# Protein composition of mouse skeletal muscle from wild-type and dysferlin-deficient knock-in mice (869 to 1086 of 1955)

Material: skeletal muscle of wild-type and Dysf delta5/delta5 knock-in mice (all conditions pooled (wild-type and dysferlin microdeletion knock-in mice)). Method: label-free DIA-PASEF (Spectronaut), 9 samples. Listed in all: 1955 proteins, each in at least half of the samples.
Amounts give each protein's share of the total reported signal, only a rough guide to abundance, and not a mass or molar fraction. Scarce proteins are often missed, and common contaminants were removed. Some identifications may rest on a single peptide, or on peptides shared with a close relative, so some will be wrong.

| rank | gene | accession | protein | abundance (ppm) |
| --- | --- | --- | --- | --- |
| 869 | Psmd13 | Q9WVJ2 | 26S proteasome non-ATPase regulatory subunit 13 | 45 |
| 870 | Nsfl1c | Q9CZ44 | NSFL1 cofactor p47 | 44 |
| 871 | Coq5 | Q9CXI0 | 2-methoxy-6-polyprenyl-1,4-benzoquinol methylase, mitochondrial | 44 |
| 872 | Itga7 | Q61738 | Integrin alpha-7 | 44 |
| 873 | Sptbn1 | Q62261 | Spectrin beta chain, non-erythrocytic 1 | 44 |
| 874 | Copb2 | O55029 | Coatomer subunit beta' | 44 |
| 875 | Arpc2 | Q9CVB6 | Actin-related protein 2/3 complex subunit 2 | 44 |
| 876 | Srsf3 | P84104 | Serine/arginine-rich splicing factor 3 | 44 |
| 877 | Sspn | Q62147 | Sarcospan | 44 |
| 878 | Uqcrq | Q9CQ69 | Cytochrome b-c1 complex subunit 8 | 44 |
| 879 | Cct5 | P80316 | T-complex protein 1 subunit epsilon | 44 |
| 880 | Ruvbl1 | P60122 | RuvB-like 1 | 44 |
| 881 | Eml1 | Q05BC3 | Echinoderm microtubule-associated protein-like 1 | 44 |
| 882 | Hp | Q61646 | Haptoglobin | 43 |
| 883 | Gls | D3Z7P3 | Glutaminase kidney isoform, mitochondrial | 43 |
| 884 | Cnpy2 | Q9QXT0 | Protein canopy homolog 2 | 43 |
| 885 | Tmem233 | D3Z1U7 | Transmembrane protein 233 | 43 |
| 886 | Nid2 | O88322 | Nidogen-2 | 43 |
| 887 | Sbk2 | P0C5K1 | Serine/threonine-protein kinase SBK2 | 43 |
| 888 | Atp6v1b2 | P62814 | V-type proton ATPase subunit B, brain isoform | 43 |
| 889 | Pgam1 | Q9DBJ1 | Phosphoglycerate mutase 1 | 43 |
| 890 | Snd1 | Q78PY7 | Staphylococcal nuclease domain-containing protein 1 | 43 |
| 891 | Oxsr1 | Q6P9R2 | Serine/threonine-protein kinase OSR1 | 43 |
| 892 | Mtatp8 | P03930 | ATP synthase F(0) complex subunit 8 | 43 |
| 893 | Ppp2r5a | Q6PD03 | Serine/threonine-protein phosphatase 2A 56 kDa regulatory subunit alpha isoform | 43 |
| 894 | Tns1 | E9Q0S6 | Tensin-1 | 43 |
| 895 | Prep | Q9QUR6 | Prolyl endopeptidase | 43 |
| 896 | Slc41a3 | Q921R8 | Solute carrier family 41 member 3 | 43 |
| 897 | Nploc4 | P60670 | Nuclear protein localization protein 4 homolog | 42 |
| 898 | Maoa | Q64133 | Amine oxidase [flavin-containing] A | 42 |
| 899 | Agpat2 | Q8K3K7 | 1-acyl-sn-glycerol-3-phosphate acyltransferase beta | 42 |
| 900 | Eef1b | O70251 | Elongation factor 1-beta | 42 |
| 901 | Arl8b | Q9CQW2 | ADP-ribosylation factor-like protein 8B | 42 |
| 902 | Suclg2 | Q9Z2I8 | Succinate--CoA ligase [GDP-forming] subunit beta, mitochondrial | 42 |
| 903 | Psmb7 | P70195 | Proteasome subunit beta type-7 | 42 |
| 904 | Ggct | Q9D7X8 | Gamma-glutamylcyclotransferase | 42 |
| 905 | Sfxn3 | Q91V61 | Sideroflexin-3 | 42 |
| 906 | Cav3 | P51637 | Caveolin-3 | 42 |
| 907 | Aldh9a1 | Q9JLJ2 | 4-trimethylaminobutyraldehyde dehydrogenase | 42 |
| 908 | Mbp | P04370 | Myelin basic protein | 42 |
| 909 | Ndufb7 | Q9CR61 | NADH dehydrogenase [ubiquinone] 1 beta subcomplex subunit 7 | 42 |
| 910 | Hspb6 | Q5EBG6 | Heat shock protein beta-6 | 42 |
| 911 | Tubb6 | Q922F4 | Tubulin beta-6 chain | 41 |
| 912 | Coq3 | Q8BMS4 | Ubiquinone biosynthesis O-methyltransferase, mitochondrial | 41 |
| 913 | Tomm40 | Q9QYA2 | Mitochondrial import receptor subunit TOM40 homolog | 41 |
| 914 | Selenoi | Q80TA1 | Ethanolaminephosphotransferase 1 | 41 |
| 915 | Gsdma | Q9EST1 | Gasdermin-A | 41 |
| 916 | Prmt1 | Q9JIF0 | Protein arginine N-methyltransferase 1 | 41 |
| 917 | Gphn | Q8BUV3 | Gephyrin | 41 |
| 918 | Prkar2b | P31324 | cAMP-dependent protein kinase type II-beta regulatory subunit | 41 |
| 919 | Apoa4 | P06728 | Apolipoprotein A-IV | 41 |
| 920 | Ide | Q9JHR7 | Insulin-degrading enzyme | 41 |
| 921 | Pon3 | Q62087 | Serum paraoxonase/lactonase 3 | 41 |
| 922 | Tmpo | Q61029 | Lamina-associated polypeptide 2, isoforms beta/delta/epsilon/gamma | 41 |
| 923 | Rraga | Q80X95 | Ras-related GTP-binding protein A | 41 |
| 924 | Kif5b | Q61768 | Kinesin-1 heavy chain | 41 |
| 925 | Sgca | P82350 | Alpha-sarcoglycan | 41 |
| 926 | Pepd | Q11136 | Xaa-Pro dipeptidase | 41 |
| 927 | Ech1 | O35459 | Delta(3,5)-Delta(2,4)-dienoyl-CoA isomerase, mitochondrial | 41 |
| 928 | Ndufa7 | Q9Z1P6 | NADH dehydrogenase [ubiquinone] 1 alpha subcomplex subunit 7 | 41 |
| 929 | Tpp1 | O89023 | Tripeptidyl-peptidase 1 | 41 |
| 930 | Tmx1 | Q8VBT0 | Thioredoxin-related transmembrane protein 1 | 40 |
| 931 | Rnh1 | Q91VI7 | Ribonuclease inhibitor | 40 |
| 932 | Coq6 | Q8R1S0 | Ubiquinone biosynthesis monooxygenase COQ6, mitochondrial | 40 |
| 933 | Atp2b4 | Q6Q477 | Plasma membrane calcium-transporting ATPase 4 | 40 |
| 934 | Psmd1 | Q3TXS7 | 26S proteasome non-ATPase regulatory subunit 1 | 40 |
| 935 | Hp1bp3 | Q3TEA8 | Heterochromatin protein 1-binding protein 3 | 40 |
| 936 | Esyt2 | Q3TZZ7 | Extended synaptotagmin-2 | 40 |
| 937 | Acsl3 | Q9CZW4 | Fatty acid CoA ligase Acsl3 | 40 |
| 938 | Mpc2 | Q9D023 | Mitochondrial pyruvate carrier 2 | 40 |
| 939 | Ppp3r1 | Q63810 | Calcineurin subunit B type 1 | 40 |
| 940 | Actr2 | P61161 | Actin-related protein 2 | 40 |
| 941 | Gsr | P47791 | Glutathione reductase, mitochondrial | 40 |
| 942 | Prkaa2 | Q8BRK8 | 5'-AMP-activated protein kinase catalytic subunit alpha-2 | 40 |
| 943 | Wfs1 | P56695 | Wolframin | 40 |
| 944 | Galm | Q8K157 | Galactose mutarotase | 40 |
| 945 | Septin7 | O55131 | Septin-7 | 40 |
| 946 | Col12a1 | Q60847 | Collagen alpha-1(XII) chain | 40 |
| 947 | Prkag1 | O54950 | 5'-AMP-activated protein kinase subunit gamma-1 | 40 |
| 948 | Glrx3 | Q9CQM9 | Glutaredoxin-3 | 39 |
| 949 | Napa | Q9DB05 | Alpha-soluble NSF attachment protein | 39 |
| 950 | Mtap | Q9CQ65 | S-methyl-5'-thioadenosine phosphorylase | 39 |
| 951 | Ipo5 | Q8BKC5 | Importin-5 | 39 |
| 952 | Ano10 | Q8BH79 | Anoctamin-10 | 39 |
| 953 | Erlin2 | Q8BFZ9 | Erlin-2 | 39 |
| 954 | Gcdh | Q60759 | Glutaryl-CoA dehydrogenase, mitochondrial | 39 |
| 955 | Sptb | P15508 | Spectrin beta chain, erythrocytic | 39 |
| 956 | Tmx4 | Q8C0L0 | Thioredoxin-related transmembrane protein 4 | 39 |
| 957 | Sgcb | P82349 | Beta-sarcoglycan | 39 |
| 958 | Hspb8 | Q9JK92 | Heat shock protein beta-8 | 39 |
| 959 | Ca5b | Q9QZA0 | Carbonic anhydrase 5B, mitochondrial | 39 |
| 960 | Pls3 | Q99K51 | Plastin-3 | 39 |
| 961 | Ndufa2 | Q9CQ75 | NADH dehydrogenase [ubiquinone] 1 alpha subcomplex subunit 2 | 39 |
| 962 | Pdp1 | Q3UV70 | [Pyruvate dehydrogenase [acetyl-transferring]]-phosphatase 1, mitochondrial | 39 |
| 963 | Rtcb | Q99LF4 | RNA-splicing ligase RtcB homolog | 39 |
| 964 | Mvp | Q9EQK5 | Major vault protein | 39 |
| 965 | Ddx39b | Q9Z1N5 | Spliceosome RNA helicase Ddx39b | 39 |
| 966 | Epm2a | Q9WUA5 | Laforin | 38 |
| 967 | Anxa7 | Q07076 | Annexin A7 | 38 |
| 968 | Eif3b | Q8JZQ9 | Eukaryotic translation initiation factor 3 subunit B | 38 |
| 969 | Hibch | Q8QZS1 | 3-hydroxyisobutyryl-CoA hydrolase, mitochondrial | 38 |
| 970 | Ube2d3/Ube2d2/Ube2d2b | P61079 | Ubiquitin-conjugating enzyme E2 D3 | 38 |
| 971 | Strap | Q9Z1Z2 | Serine-threonine kinase receptor-associated protein | 38 |
| 972 | Lemd2 | Q6DVA0 | LEM domain-containing protein 2 | 38 |
| 973 | Ap1b1 | O35643 | AP-1 complex subunit beta-1 | 38 |
| 974 | Eef1d | P57776 | Elongation factor 1-delta | 38 |
| 975 | Nt5dc3 | Q3UHB1 | 5'-nucleotidase domain-containing protein 3 | 38 |
| 976 | Itih1 | Q61702 | Inter-alpha-trypsin inhibitor heavy chain H1 | 38 |
| 977 | Sun2 | Q8BJS4 | SUN domain-containing protein 2 | 38 |
| 978 | Cd81 | P35762 | CD81 antigen | 38 |
| 979 | Adsl | P54822 | Adenylosuccinate lyase | 38 |
| 980 | Csrp3 | P50462 | Cysteine and glycine-rich protein 3 | 38 |
| 981 | Hnrnpk | P61979 | Heterogeneous nuclear ribonucleoprotein K | 38 |
| 982 | Rpl37a | P61514 | Large ribosomal subunit protein eL43 | 38 |
| 983 | Prkcsh | O08795 | Glucosidase 2 subunit beta | 37 |
| 984 | Erap1 | Q9EQH2 | Endoplasmic reticulum aminopeptidase 1 | 37 |
| 985 | Setd7 | Q8VHL1 | Histone-lysine N-methyltransferase SETD7 | 37 |
| 986 | Nomo1 | Q6GQT9 | BOS complex subunit NOMO1 | 37 |
| 987 | Ndufa6 | Q9CQZ5 | NADH dehydrogenase [ubiquinone] 1 alpha subcomplex subunit 6 | 37 |
| 988 | Rpl29 | P47915 | Large ribosomal subunit protein eL29 | 37 |
| 989 | Anxa1 | P10107 | Annexin A1 | 37 |
| 990 | Mapk12 | O08911 | Mitogen-activated protein kinase 12 | 37 |
| 991 | Vwa5a | Q99KC8 | von Willebrand factor A domain-containing protein 5A | 37 |
| 992 | Eml2 | Q7TNG5 | Echinoderm microtubule-associated protein-like 2 | 37 |
| 993 | Gstp1 | P19157 | Glutathione S-transferase P 1 | 37 |
| 994 | Mtatp6 | P00848 | ATP synthase F(0) complex subunit a | 37 |
| 995 | Rab35 | Q6PHN9 | Ras-related protein Rab-35 | 37 |
| 996 | Ganab | Q8BHN3 | Neutral alpha-glucosidase AB | 37 |
| 997 | Ncln | Q8VCM8 | BOS complex subunit NCLN | 36 |
| 998 | Slc25a22 | Q9D6M3 | Mitochondrial glutamate carrier 1 | 36 |
| 999 | Smoc2 | Q8CD91 | SPARC-related modular calcium-binding protein 2 | 36 |
| 1000 | Fga | E9PV24 | Fibrinogen alpha chain | 36 |
| 1001 | Slc4a1 | P04919 | Band 3 anion transport protein | 36 |
| 1002 | Ddx39a | Q8VDW0 | ATP-dependent RNA helicase DDX39A | 36 |
| 1003 | Rps12 | P63323 | Small ribosomal subunit protein eS12 | 36 |
| 1004 | Sqor | Q9R112 | Sulfide:quinone oxidoreductase, mitochondrial | 36 |
| 1005 | Rpl30 | P62889 | Large ribosomal subunit protein eL30 | 36 |
| 1006 | Cttn | Q60598 | Src substrate cortactin | 36 |
| 1007 | Rpl17 | Q9CPR4 | Large ribosomal subunit protein uL22 | 36 |
| 1008 | Ybx1 | P62960 | Y-box-binding protein 1 | 36 |
| 1009 | Ap2a2 | P17427 | AP-2 complex subunit alpha-2 | 36 |
| 1010 | Pfkfb1 | P70266 | 6-phosphofructo-2-kinase/fructose-2,6-bisphosphatase 1 | 36 |
| 1011 | Map4 | P27546 | Microtubule-associated protein 4 | 36 |
| 1012 | Lman2 | Q9DBH5 | Vesicular integral-membrane protein VIP36 | 36 |
| 1013 | Clip1 | Q922J3 | CAP-Gly domain-containing linker protein 1 | 36 |
| 1014 | Pkp1 | P97350 | Plakophilin-1 | 36 |
| 1015 | Uso1 | Q9Z1Z0 | General vesicular transport factor p115 | 36 |
| 1016 | Nit2 | Q9JHW2 | Omega-amidase NIT2 | 36 |
| 1017 | Eif2s3x | Q9Z0N1 | Eukaryotic translation initiation factor 2 subunit 3, X-linked | 36 |
| 1018 | Pals2 | Q9JLB0 | Protein PALS2 | 36 |
| 1019 | Hnrnpa3 | Q8BG05 | Heterogeneous nuclear ribonucleoprotein A3 | 36 |
| 1020 | Tcap | O70548 | Telethonin | 36 |
| 1021 | Eif3e | P60229 | Eukaryotic translation initiation factor 3 subunit E | 36 |
| 1022 | Pecr | Q99MZ7 | Peroxisomal trans-2-enoyl-CoA reductase | 35 |
| 1023 | Mthfd1 | Q922D8 | C-1-tetrahydrofolate synthase, cytoplasmic | 35 |
| 1024 | Iars1 | Q8BU30 | Isoleucine--tRNA ligase, cytoplasmic | 35 |
| 1025 | Reep5 | Q60870 | Receptor expression-enhancing protein 5 | 35 |
| 1026 | Ufd1 | P70362 | Ubiquitin recognition factor in ER-associated degradation protein 1 | 35 |
| 1027 | Septin2 | P42208 | Septin-2 | 35 |
| 1028 | Rexo2 | Q9D8S4 | Oligoribonuclease, mitochondrial | 35 |
| 1029 | Ufm1 | P61961 | Ubiquitin-fold modifier 1 | 35 |
| 1030 | Rplp2 | P99027 | Large ribosomal subunit protein P2 | 35 |
| 1031 | Rab1b | Q9D1G1 | Ras-related protein Rab-1B | 35 |
| 1032 | Fsd2 | Q8BZ52 | Fibronectin type III and SPRY domain-containing protein 2 | 35 |
| 1033 | Timm50 | Q9D880 | Mitochondrial import inner membrane translocase subunit TIM50 | 35 |
| 1034 | Dcakd | Q8BHC4 | Dephospho-CoA kinase domain-containing protein | 35 |
| 1035 | Capn2 | O08529 | Calpain-2 catalytic subunit | 35 |
| 1036 | Ephx1 | Q9D379 | Epoxide hydrolase 1 | 35 |
| 1037 | Dnm2 | P39054 | Dynamin-2 | 35 |
| 1038 | Cdipt | Q8VDP6 | CDP-diacylglycerol--inositol 3-phosphatidyltransferase | 35 |
| 1039 | Gstk1 | Q9DCM2 | Glutathione S-transferase kappa 1 | 35 |
| 1040 | Scn4b | Q7M729 | Sodium channel regulatory subunit beta-4 | 35 |
| 1041 | Ghitm | Q91VC9 | Growth hormone-inducible transmembrane protein | 35 |
| 1042 | Rps26 | P62855 | Small ribosomal subunit protein eS26 | 35 |
| 1043 | Scarb2 | O35114 | Lysosome membrane protein 2 | 35 |
| 1044 | Fam210a | Q8BGY7 | Protein FAM210A | 35 |
| 1045 | Hnrnpc | Q9Z204 | Heterogeneous nuclear ribonucleoproteins C1/C2 | 35 |
| 1046 | Sptan1 | P16546 | Spectrin alpha chain, non-erythrocytic 1 | 35 |
| 1047 | Atad3a | Q925I1 | ATPase family AAA domain-containing protein 3A | 35 |
| 1048 | Ddx1 | Q91VR5 | ATP-dependent RNA helicase DDX1 | 35 |
| 1049 | Ddx17 | Q501J6 | Probable ATP-dependent RNA helicase DDX17 | 35 |
| 1050 | Eif3i | Q9QZD9 | Eukaryotic translation initiation factor 3 subunit I | 34 |
| 1051 | Usp15 | Q8R5H1 | Ubiquitin carboxyl-terminal hydrolase 15 | 34 |
| 1052 | Mospd1 | Q8VEL0 | Motile sperm domain-containing protein 1 | 34 |
| 1053 | Hnrnpf | Q9Z2X1 | Heterogeneous nuclear ribonucleoprotein F | 34 |
| 1054 | Hsd17b12 | O70503 | Very-long-chain 3-oxoacyl-CoA reductase | 34 |
| 1055 | Pa2g4 | P50580 | Proliferation-associated protein 2G4 | 34 |
| 1056 | Rps24 | P62849 | Small ribosomal subunit protein eS24 | 34 |
| 1057 | Pcbp1 | P60335 | Poly(rC)-binding protein 1 | 34 |
| 1058 | Hnrnpm | Q9D0E1 | Heterogeneous nuclear ribonucleoprotein M | 34 |
| 1059 | Abcb7 | Q61102 | Iron-sulfur clusters transporter ABCB7, mitochondrial | 34 |
| 1060 | Canx | P35564 | Calnexin | 34 |
| 1061 | Myl12b | Q3THE2 | Myosin regulatory light chain 12B | 34 |
| 1062 | Xirp1 | O70373 | Xin actin-binding repeat-containing protein 1 | 34 |
| 1063 | Hk1 | P17710 | Hexokinase-1 | 34 |
| 1064 | Sumo2/Sumo3 | P61957 | Small ubiquitin-related modifier 2 | 34 |
| 1065 | Atp2b1 | G5E829 | Plasma membrane calcium-transporting ATPase 1 | 34 |
| 1066 | Acaa1b | Q8VCH0 | 3-ketoacyl-CoA thiolase B, peroxisomal | 33 |
| 1067 | Dync1li1 | Q8R1Q8 | Cytoplasmic dynein 1 light intermediate chain 1 | 33 |
| 1068 | Fkbp2 | P45878 | Peptidyl-prolyl cis-trans isomerase FKBP2 | 33 |
| 1069 | Hmgb1 | P63158 | High mobility group protein B1 | 33 |
| 1070 | Yars1 | Q91WQ3 | Tyrosine--tRNA ligase, cytoplasmic | 33 |
| 1071 | Spr | Q64105 | Sepiapterin reductase | 33 |
| 1072 | Tmod1 | P49813 | Tropomodulin-1 | 33 |
| 1073 | Cars1 | Q9ER72 | Cysteine--tRNA ligase, cytoplasmic | 33 |
| 1074 | Camk2d | Q6PHZ2 | Calcium/calmodulin-dependent protein kinase type II subunit delta | 33 |
| 1075 | Upf1 | Q9EPU0 | Regulator of nonsense transcripts 1 | 33 |
| 1076 | Gc | P21614 | Vitamin D-binding protein | 33 |
| 1077 | Rbbp4 | Q60972 | Histone-binding protein RBBP4 | 33 |
| 1078 | Hmgcl | P38060 | Hydroxymethylglutaryl-CoA lyase, mitochondrial | 33 |
| 1079 | Acacb | E9Q4Z2 | Acetyl-CoA carboxylase 2 | 33 |
| 1080 | Acp1 | Q9D358 | Low molecular weight phosphotyrosine protein phosphatase | 33 |
| 1081 | Mat2a | Q3THS6 | S-adenosylmethionine synthase isoform type-2 | 33 |
| 1082 | Acaa1a | Q921H8 | 3-ketoacyl-CoA thiolase A, peroxisomal | 32 |
| 1083 | Get3 | O54984 | ATPase GET3 | 32 |
| 1084 | Rpl36 | P47964 | Large ribosomal subunit protein eL36 | 32 |
| 1085 | Tars1 | Q9D0R2 | Threonine--tRNA ligase 1, cytoplasmic | 32 |
| 1086 | Hagh | Q99KB8 | Hydroxyacylglutathione hydrolase, mitochondrial | 32 |